**Descending thoracic aorta proteome of Mustn1 knockout versus wild-type female mice**

Mustn1 (Mustang) is a small protein made most abundantly by vascular smooth muscle cells and induced in skeletal muscle during reloading, exercise and injury. Whole-body knockout mice were generated by Cre-mediated deletion, and descending thoracic aortas from 3-month-old female knockouts and wild-type littermates were compared by label-free data-independent mass spectrometry.

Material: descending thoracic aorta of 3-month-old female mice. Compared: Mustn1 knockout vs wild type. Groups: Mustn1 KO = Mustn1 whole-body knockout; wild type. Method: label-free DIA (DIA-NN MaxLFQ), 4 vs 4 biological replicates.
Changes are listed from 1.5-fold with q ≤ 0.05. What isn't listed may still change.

Of 4720 proteins tested, none was higher and 1 lower in “Mustn1 KO” than in “wild type”.

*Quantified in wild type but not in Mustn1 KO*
Mustn1: 4/4 replicates.

Mustn1 itself was detected in wild-type aortas but not in any knockout aorta, confirming loss of the protein. Among the 4720 proteins tested, no other protein passed the significance threshold.